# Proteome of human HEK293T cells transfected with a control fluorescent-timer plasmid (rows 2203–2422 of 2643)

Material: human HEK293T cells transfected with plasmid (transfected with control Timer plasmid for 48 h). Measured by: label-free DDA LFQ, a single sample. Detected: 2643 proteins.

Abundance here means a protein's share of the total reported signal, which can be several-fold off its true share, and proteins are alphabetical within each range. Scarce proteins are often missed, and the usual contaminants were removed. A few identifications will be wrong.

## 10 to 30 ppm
AASS
ACP2
ACTA1/ACTC1/ACTG2/…
ADO
AIF1L
AKAP8
ANK3
AP3D1
APBB1
APIP
APP
ARF6
ARFGAP3
ARFGEF1
ARL6
ASCC3
ASS1
ATP2B1
ATP6V1D
BAG5
BLOC1S5
BOLA1
BPHL
BRCC3
BRK1
BUB1
C19orf25
CAMK2G
CASK
CASP6
CD46
CDC73
CDK9
CEP43
CHD4
CHID1
CHM
CHMP7
CLGN
CLPTM1
CNOT4
COG3
COG7
COQ8A
COX4I1
CPD
CRELD2
CRNKL1
CSNK1A1/CSNK1A1L
CTSA
CTSL
CTTNBP2NL
CXADR
CYB5R1
DCAF1
DCAF16
DDRGK1
DDX23
DDX41
DDX47
DIAPH2
DLG3
DNAJC2
DNASE2
DTNA
EARS2
EMD
ENY2
ERLIN2
EXOC8
EXOSC5
EXOSC8
FANCI
FDX1
FKBP9
FNBP4
FTSJ3
FUCA1
GALE
GBA1
GCFC2
GNAI2
GOLM1
GOPC
GPN1
GPRIN1
GSK3A
GTF2F1
GTPBP3
HDAC8
HEATR1
HMCES
HTRA2
IK
INTS13
IP6K1
ITPK1
KLC2
LBR
LCMT1
LGMN
LIMA1
LIN28B
MAP4K4
MARS2
MFAP1
Mgu
MIA2
MICALL1
MIER1
MKLN1
MPDU1
MRPL14
MRPL49
MRPL9
MRPS35
MRPS9
MVD
MVK
NCLN
NDUFAF3
NDUFV1
NECAP1
NFS1
NPC1
NSUN5
NUDT11/NUDT10
NUP88
OCLN
OTUD5
PAF1
PAXBP1
PC
PDHX
PIK3C3
PKN1
PNO1
POLR1D
POLR2A
POLR2D
POLR2G
POLR3D
PON2
PPM1A
PPP3CA
PPP4R1
PPT2
PRKAB1
PRKCA
PRKRA
PRUNE1
PSMG3
QRSL1
QSOX2
QTRT1
RAB23
RAP2C
RBBP9
RBM38/RBM24
RETREG3
RIPK1
RNF138
RNF14
RPS27L
RRAS2
RWDD4
SASS6
SCARB1
SEC24D
SELENBP1
SEPHS2
SESN2
SFSWAP
SLC7A1
SMPDL3B
SMYD5
SNX17
SQSTM1
SRGAP2/SRGAP2B/SRGAP2C
SSR1
STK38
STT3A
SUGP2
SUPV3L1
SURF4
TBC1D24
TCAF1
THADA
THNSL1
TJP1
TJP2
TLE4/TLE1
TMEM109
TMEM165
TMEM192
TMX3
TP53
TP53BP2
TRMT1L
TUBB3
UBAC1
UBE4B
UBL7
UFSP2
USP11
USP22/USP27X
VPS45
WASF1
WDR82
WDR91
WRAP53
XIAP
XPO6
XRCC1
XYLB
ZC3H4
ZFR
ZFYVE16
ZNG1B/ZNG1C/ZNG1A/…
ZYG11B